Title: Stmn1 – Stathmin in Mus musculus (entries 1 to 297 of 595)

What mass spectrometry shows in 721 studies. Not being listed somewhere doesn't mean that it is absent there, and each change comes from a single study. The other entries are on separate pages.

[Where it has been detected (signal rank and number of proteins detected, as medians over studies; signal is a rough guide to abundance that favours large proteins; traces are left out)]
embryonic cerebral cortex — no. 13 of 6200 (2 studies, 8 to 18)
inhibitory forebrain neurons — no. 12 of 3800 (1 study)
neuroblastoma tumor — no. 68 of 8200 (2 studies, 44 to 91)
circle of Willis — no. 57 of 4000 (1 study)
cortical cultures — no. 48 of 2700 (2 studies, 16 to 81)
mast cells — no. 78 of 6600 (1 study)
hematopoietic progenitor cells — no. 79 of 6600 (1 study)
GT1-7 cells — no. 61 of 3700 (1 study)
bone marrow inflammatory monocytes — no. 83 of 6700 (1 study)
cortical neurons — no. 71 of 4900 (9 studies, middle half 31 to 140)
thymus — no. 100 of 7800 (3 studies, 63 to 670)
pluripotent stem cells — no. 100 of 7000 (1 study)
activated splenocytes — no. 87 of 5000 (1 study)
midbrain — no. 92 of 5100 (1 study)
bone marrow pro/pre-B cells — no. 89 of 4200 (1 study)
cortico-hippocampal neurons — no. 93 of 3800 (1 study)
cortical cultures (Mus musculus with Human alphaherpesvirus 1) — no. 97 of 4100 (1 study)
neocortex — no. 110 of 5100 (1 study)
Hoxb8-FL cells — no. 85 of 2600 (1 study)
pancreatic cancer cells — no. 140 of 7100 (1 study)
cortical neurons (Mus musculus with West Nile virus) — no. 120 of 4800 (1 study)
cultured hippocampal neurons — no. 120 of 4400 (1 study)
preMegE bone marrow progenitors — no. 120 of 4200 (1 study)
forearm bone — no. 160 of 6400 (1 study)
pelvis — no. 160 of 6100 (1 study)
blood progenitor cells — no. 190 of 8300 (1 study)
round spermatids — no. 170 of 6100 (2 studies, 130 to 210)
preCFU-E bone marrow progenitors — no. 160 of 4400 (1 study)
frontal cortex — no. 150 of 4200 (3 studies, 2 to 500)
lineage-negative bone marrow cells — no. 150 of 4000 (1 study)
Hoxb8 progenitor cells — no. 170 of 4800 (1 study)
BMA3.1A7 cells — no. 190 of 5500 (1 study)
tail tendon — no. 120 of 2300 (1 study)
Neuro-2a cells — no. 180 of 5200 (4 studies, 72 to 250)
hypothalamus — no. 160 of 3900 (9 studies, middle half 120 to 260)
pancreatic cancer organoids — no. 190 of 5100 (1 study)
somatosensory cortex — no. 42 of 250 (1 study)
AML cells — no. 200 of 5600 (1 study)
neural progenitor cells — no. 130 of 2400 (3 studies, 55 to 420)
bone marrow monocytes — no. 180 of 4100 (1 study)
cardiac outflow tract — no. 220 of 6200 (1 study)
immortalized bone marrow-derived macrophages — no. 190 of 4400 (5 studies, 140 to 400)
bone marrow stromal cells — no. 80 of 800 (1 study)
pancreatic epithelial cells — no. 210 of 5400 (1 study)
cortical projection neurons — no. 110 of 1400 (1 study)
testis — no. 230 of 5500 (8 studies, middle half 140 to 240)
dorsal root ganglion — no. 250 of 6600 (2 studies, 180 to 320)
lung adenocarcinoma cells — no. 240 of 5500 (1 study)
primary neurons — no. 230 of 5000 (2 studies, 110 to 340)
spermatogonia — no. 250 of 5900 (2 studies, 88 to 410)
somites — no. 280 of 7500 (1 study)
bone marrow — no. 220 of 4400 (4 studies, 210 to 550)
pre-B cells — no. 180 of 3000 (2 studies, 74 to 280)
bone marrow neutrophils — no. 210 of 4000 (3 studies, 160 to 600)
MEF cells — no. 240 of 5100 (1 study)
macrophages — no. 250 of 5500 (2 studies, 170 to 320)
spinal cord — no. 190 of 3300 (6 studies, 160 to 460)
cortex — no. 200 of 3400 (4 studies, 86 to 320)
posterior presomitic mesoderm — no. 300 of 7400 (1 study)
corpus callosum — no. 250 of 5100 (2 studies, 150 to 360)
anterior presomitic mesoderm — no. 310 of 7500 (1 study)
brainstem — no. 250 of 5000 (2 studies, 130 to 370)
LSK hematopoietic stem and progenitor cells — no. 140 of 1500 (1 study)
neural stem cells — no. 230 of 4000 (3 studies, 210 to 360)
J774A.1 cells — no. 300 of 5900 (1 study)
astrocytes — no. 320 of 6800 (2 studies, 150 to 490)
spermatocytes — no. 330 of 7000 (1 study)
MutuDC cells — no. 320 of 6400 (1 study)
blood basophils — no. 240 of 3700 (1 study)
brain — no. 270 of 4400 (44 studies, middle half 140 to 560)
ventral tegmental area — no. 230 of 3200 (1 study)
Renca cells — no. 130 of 920 (1 study)
hematopoietic stem cells — no. 170 of 1500 (3 studies, 49 to 170)
thalamus — no. 310 of 5200 (2 studies, 250 to 370)
motor cortex — no. 200 of 2100 (1 study)
C2C12 myoblasts — no. 180 of 1700 (1 study)
leukemia stem cells — no. 350 of 6100 (2 studies, 47 to 640)
cerebral cortex — no. 310 of 4400 (16 studies, middle half 170 to 630)
prefrontal cortex — no. 350 of 5600 (4 studies, 87 to 1300)
CD8+ T cells — no. 380 of 6500 (13 studies, middle half 250 to 1200)
forebrain — no. 320 of 4700 (2 studies, 230 to 420)
intestine — no. 410 of 7600 (3 studies, 310 to 810)
dentate gyrus — no. 290 of 3800 (2 studies, 260 to 320)
RAW264.7 cells — no. 340 of 5100 (4 studies, 200 to 360)
cytotoxic T cells — no. 400 of 6600 (5 studies, 280 to 690)
calvaria — no. 330 of 4600 (1 study)
cardiac endothelial cells — no. 230 of 2100 (1 study)
B16-F10 cells — no. 430 of 7400 (1 study)
kidney abscess (Mus musculus with Staphylococcus aureus) — no. 230 of 2100 (1 study)
striatum — no. 350 of 4700 (11 studies, middle half 190 to 440)
BV-2 cells — no. 400 of 6000 (5 studies, 210 to 1400)
peripheral nerve — no. 280 of 2900 (1 study)
femur — no. 320 of 3700 (2 studies, 110 to 530)
hepatoma cells — no. 490 of 8600 (1 study)
abscess interface (Mus musculus with Staphylococcus aureus) — no. 250 of 2200 (1 study)
hippocampal neurons — no. 470 of 8000 (1 study)
skin fibroblasts — no. 390 of 5400 (1 study)
NIH-3T3 cells — no. 360 of 4600 (8 studies, middle half 250 to 700)
bone marrow myeloid cells — no. 93 of 300 (1 study)
embryo head — no. 470 of 7400 (1 study)
spinal cord neural stem cells — no. 410 of 5400 (1 study)
ovary — no. 460 of 6900 (2 studies, 51 to 870)
RAW264.7 cells (Mus musculus with Streptococcus suis) — no. 300 of 2800 (1 study)
E0771 cells — no. 440 of 6000 (1 study)
activated T cells — no. 270 of 2300 (1 study)
lens — no. 310 of 3100 (2 studies, 290 to 340)
cochlea — no. 200 of 1300 (1 study)
reticulocytes — no. 260 of 2000 (1 study)
γδT17 cells — no. 460 of 6100 (1 study)
fetal liver HSPCs — no. 360 of 3800 (1 study)
MC3T3 cells — no. 130 of 480 (1 study)
T cells — no. 440 of 5100 (4 studies, 130 to 820)
hippocampus — no. 400 of 4100 (46 studies, middle half 220 to 570)
renal proximal tubule cells — no. 280 of 2000 (1 study)
C2C12 cells — no. 510 of 6100 (2 studies, 420 to 600)
Hoxb8-derived macrophages — no. 470 of 5100 (2 studies, 170 to 770)
bone marrow-derived macrophages — no. 400 of 3600 (13 studies, middle half 380 to 580)
head — no. 520 of 5800 (1 study)
neural retina — no. 550 of 6200 (2 studies, 230 to 870)
induced regulatory T cells — no. 430 of 3800 (1 study)
mIMCD-3 cells — no. 500 of 5100 (2 studies, 420 to 580)
nucleus accumbens — no. 290 of 1700 (4 studies, 260 to 480)
cerebellum — no. 430 of 3600 (11 studies, middle half 310 to 680)
medial prefrontal cortex — no. 350 of 2400 (1 study)
Th17 cells — no. 480 of 4600 (2 studies, 460 to 510)
sciatic nerve — no. 480 of 4500 (5 studies, 72 to 1600)
colon crypt stem cells — no. 290 of 1600 (1 study)
Th2 cells — no. 620 of 7200 (2 studies, 560 to 680)
spleen — no. 600 of 6300 (12 studies, middle half 350 to 730)
Hoxb8-derived neutrophils — no. 480 of 3900 (1 study)
fibroblasts — no. 610 of 6400 (2 studies, 590 to 640)
spinal cord stem cell cultures — no. 540 of 4900 (1 study)
NSC-34 cells — no. 620 of 6300 (1 study)
large intestine — no. 680 of 7300 (1 study)
intestinal crypts — no. 510 of 4100 (1 study)
small cell lung cancer cells — no. 610 of 5700 (1 study)
AML12 cells — no. 510 of 3900 (2 studies, 500 to 510)
Ba/F3 cells — no. 540 of 4300 (2 studies, 200 to 870)
forebrain excitatory neurons — no. 570 of 4700 (1 study)
IMG microglial cells — no. 750 of 7700 (2 studies, 570 to 920)
cortical GFP-negative cells — no. 550 of 3900 (2 studies, 400 to 700)
mixed forebrain culture — no. 510 of 3300 (1 study)
myeloid-derived suppressor cells — no. 170 of 340 (1 study)
gastruloids — no. 640 of 5000 (1 study)
iKras PDAC cells — no. 660 of 5100 (1 study)
intestinal organoids — no. 630 of 4600 (3 studies, 220 to 720)
embryonic fibroblasts — no. 650 of 4800 (24 studies, middle half 430 to 850)
retina — no. 580 of 3800 (12 studies, middle half 400 to 900)
olfactory bulb — no. 580 of 3600 (3 studies, 140 to 1500)
small intestine — no. 740 of 6000 (2 studies, 180 to 1300)
muscle satellite cells — no. 500 of 2700 (1 study)
kidney cortex — no. 400 of 1800 (1 study)
skin — no. 720 of 5500 (2 studies, 490 to 940)
embryonic stem cells — no. 680 of 5000 (23 studies, middle half 350 to 950)
medial forebrain bundle — no. 370 of 1500 (1 study)
MPC3 cells — no. 500 of 2500 (1 study)
lung neutrophils — no. 650 of 4000 (2 studies, 310 to 990)
lymph node T cells — no. 860 of 7000 (1 study)
MH22a cells — no. 830 of 6300 (1 study)
brain interstitial fluid — no. 240 of 510 (1 study)
Hepa 1-6 cells — no. 820 of 6100 (2 studies, 550 to 1100)
caudate putamen — no. 420 of 1500 (1 study)
jejunum — no. 650 of 3600 (3 studies, 630 to 760)
CD4+ T cells — no. 850 of 6100 (9 studies, middle half 260 to 1100)
T-cell blasts — no. 700 of 4100 (1 study)
colonic mucus — no. 440 of 1500 (1 study)
ventral mesencephalon — no. 440 of 1500 (1 study)
kidney medullary cells — no. 740 of 4200 (1 study)
blood plasma — no. 440 of 1400 (2 studies, 160 to 710)
NCU10K cells — no. 710 of 3600 (1 study)
KPK cells — no. 720 of 3700 (1 study)
gonadal white adipocytes — no. 1000 of 7600 (1 study)
Paneth cells — no. 810 of 4600 (1 study)
RIL-175 cells — no. 540 of 1900 (1 study)
monocytic MDSCs — no. 540 of 1900 (1 study)
colon absorptive progenitor cells — no. 500 of 1600 (1 study)
dentate gyrus granule cell layer — no. 780 of 3700 (1 study)
LM3 cells — no. 970 of 5800 (1 study)
bone marrow-derived dendritic cells (Mus musculus with Murine coronavirus) — no. 650 of 2600 (1 study)
lung — no. 1000 of 5800 (17 studies, middle half 650 to 1400)
C2C12 myotubes — no. 810 of 3700 (4 studies, 690 to 2600)
embryo — no. 980 of 5400 (2 studies, 420 to 1500)
primary myoblasts — no. 950 of 5000 (2 studies, 380 to 1500)
preosteoclasts — no. 1000 of 5600 (1 study)
bone marrow-derived dendritic cells — no. 720 of 2900 (2 studies, 670 to 770)
back skin — no. 810 of 3600 (1 study)
Y1 cells — no. 790 of 3400 (1 study)
bEnd.3 cells — no. 1000 of 5300 (2 studies, 810 to 1200)
muscle stem cells — no. 1100 of 5900 (2 studies, 180 to 1900)
3T3-L1 adipocytes — no. 770 of 3000 (1 study)
immortalized macrophages — no. 840 of 3400 (2 studies, 440 to 1200)
ileum — no. 860 of 3600 (2 studies, 520 to 1200)
colon epithelial cells — no. 1100 of 5800 (4 studies, 530 to 4100)
Paneth cells (Mus musculus with Salmonella enterica) — no. 980 of 4600 (1 study)
cortical astrocytes — no. 1200 of 6500 (1 study)
Purkinje cells — no. 760 of 2600 (1 study)
mini-oocytes — no. 1200 of 6000 (1 study)
osteoclasts — no. 880 of 3400 (1 study)
splenic red pulp macrophages — no. 1200 of 6400 (1 study)
colon tuft cells — no. 440 of 830 (1 study)
colon secretory progenitor cells — no. 510 of 1100 (1 study)
lens fiber cells — no. 730 of 2300 (1 study)
tenocytes — no. 1200 of 6200 (1 study)
ileum (Mus musculus with Schistosoma mansoni) — no. 500 of 1100 (1 study)
embryonic heart ventricle — no. 340 of 500 (1 study)
synovial fluid — no. 690 of 2000 (1 study)
natural killer cells — no. 1100 of 4600 (1 study)
LLC cells — no. 1200 of 5500 (1 study)
alveolar macrophages — no. 1000 of 4000 (1 study)
mammary tumor cells — no. 830 of 2700 (1 study)
podocytes — no. 1400 of 7400 (1 study)
colon (Mus musculus with Citrobacter rodentium) — no. 1100 of 4700 (1 study)
colon — no. 1100 of 4400 (8 studies, middle half 920 to 1100)
colon enterocytes — no. 630 of 1500 (1 study)
glomeruli — no. 1600 of 9700 (1 study)
forepaw — no. 980 of 3500 (1 study)
oocytes — no. 760 of 2000 (6 studies, 290 to 1200)
blood myeloid cells — no. 1300 of 6000 (1 study)
cultured microglia — no. 1400 of 7000 (1 study)
spleen B cells — no. 1300 of 5900 (2 studies, 1100 to 1500)
MIN6 cells — no. 1300 of 5600 (2 studies, 780 to 1800)
full-grown oocytes — no. 1100 of 4200 (1 study)
microglia — no. 1400 of 6300 (7 studies, 670 to 3600)
reprogrammed hepatocytes — no. 1100 of 3800 (1 study)
spleen T cells — no. 1100 of 3300 (1 study)
B16 cells — no. 1400 of 5600 (1 study)
calvarial osteoblasts — no. 1300 of 4800 (1 study)
stomach — no. 1600 of 7700 (3 studies, 820 to 2100)
peritoneal mast cells — no. 1300 of 4700 (1 study)
CGR8 cells — no. 1400 of 6000 (1 study)
lung tumor — no. 1400 of 5500 (1 study)
Pfa1 cells — no. 1200 of 4100 (1 study)
CLU177 cells — no. 1200 of 4100 (1 study)
morula — no. 950 of 2400 (4 studies, 840 to 2200)
hippocampal CA pyramidal cell layer — no. 1200 of 3800 (1 study)
2-cell embryo — no. 760 of 1500 (1 study)
liver sinusoidal endothelial cells — no. 1600 of 6500 (1 study)
distal colon — no. 1600 of 6000 (1 study)
small intestine epithelium — no. 1300 of 4200 (2 studies, 1200 to 1500)
saliva — no. 1100 of 2700 (1 study)
bone marrow-derived macrophages (Mus musculus with Mycobacterium avium) — no. 960 of 2100 (1 study)
Pfa1 embryonic fibroblasts — no. 910 of 1900 (1 study)
intestinal epithelial cells — no. 1800 of 7300 (1 study)
1-cell embryo — no. 960 of 2000 (2 studies, 770 to 1200)
spinal cord macrophages — no. 2000 of 8400 (1 study)
KP-1 cells — no. 1300 of 3600 (1 study)
4-cell embryo — no. 1200 of 3300 (2 studies, 800 to 1700)
cerebrospinal fluid — no. 980 of 1900 (3 studies, 650 to 1200)
naive CD4+ T cells — no. 1200 of 3100 (1 study)
N9 microglia — no. 1800 of 6300 (1 study)
metaphase II oocytes — no. 930 of 1600 (1 study)
cecum — no. 1500 of 4200 (1 study)
B cells — no. 1800 of 6000 (3 studies, 1700 to 3100)
brain endothelial cells — no. 1500 of 4300 (5 studies, 400 to 2200)
8-cell embryo — no. 1400 of 3400 (2 studies, 820 to 1900)
glomerulus — no. 1700 of 5100 (4 studies, 910 to 2300)
late 2-cell embryo — no. 1700 of 5200 (2 studies, 1600 to 1800)
dorsal root ganglion macrophages — no. 1000 of 1900 (1 study)
peritoneal macrophages — no. 2000 of 6800 (1 study)
hippocampal slice culture — no. 1000 of 1800 (1 study)
heart left ventricle — no. 1500 of 3500 (2 studies, 320 to 2600)
gonadal adipose tissue — no. 2000 of 6400 (1 study)
marginal zone B cells — no. 1800 of 4900 (1 study)
splenic marginal zone B cells — no. 1800 of 4900 (1 study)
subcutaneous white adipose tissue — no. 2000 of 5900 (2 studies, 1700 to 2200)
peritoneal exudate cells — no. 1800 of 4700 (1 study)
proximal colon — no. 2000 of 5900 (1 study)
late 1-cell embryo — no. 1900 of 5200 (2 studies, 1700 to 2000)
skeletal muscle — no. 2100 of 6500 (3 studies, 750 to 3100)
naive CD8+ T cells — no. 1800 of 4700 (2 studies, 1500 to 2100)
hepatocytes — no. 2000 of 5800 (2 studies, 1100 to 2900)
kidney — no. 2200 of 6600 (10 studies, middle half 1200 to 3500)
diaphragm — no. 2100 of 6100 (1 study)
heart — no. 1800 of 4600 (17 studies, middle half 1100 to 2600)
lung fibroblasts — no. 2400 of 7100 (1 study)
kidney glomerulus — no. 2700 of 8800 (1 study)
activated B cells — no. 2600 of 7800 (2 studies, 1200 to 4000)
epididymal white adipose tissue — no. 2100 of 4800 (3 studies, 1200 to 2800)
germinal vesicle oocytes — no. 1900 of 3800 (2 studies, 890 to 2900)
MII oocytes — no. 2300 of 5200 (2 studies, 2200 to 2400)
adipose tissue — no. 2600 of 6500 (1 study)
sublingual gland — no. 2100 of 3900 (1 study)
submandibular gland — no. 2000 of 3600 (1 study)
colon epithelium (Mus musculus with Citrobacter rodentium) — no. 2700 of 6300 (1 study)
activated CD4+ T cells — no. 2300 of 4600 (2 studies, 2300 to 2400)
pancreatic islets — no. 2600 of 5700 (4 studies, 1500 to 4600)
cancer-associated fibroblasts — no. 2600 of 5500 (1 study)
visceral adipose tissue — no. 2800 of 6300 (2 studies, 2200 to 3500)
ML-1 cells — no. 3000 of 7000 (1 study)
liver — no. 2700 of 5800 (42 studies, middle half 1500 to 3600)
muscle — no. 2200 of 3500 (1 study)
right atrium — no. 2800 of 5500 (1 study)
left atrium — no. 3000 of 5500 (1 study)
blastocyst — no. 2700 of 4400 (3 studies, 310 to 3600)
pancreas — no. 3500 of 7400 (2 studies, 2800 to 4300)
kidney tubules — no. 3400 of 6100 (2 studies, 2900 to 3800)
aorta — no. 3000 of 4800 (1 study)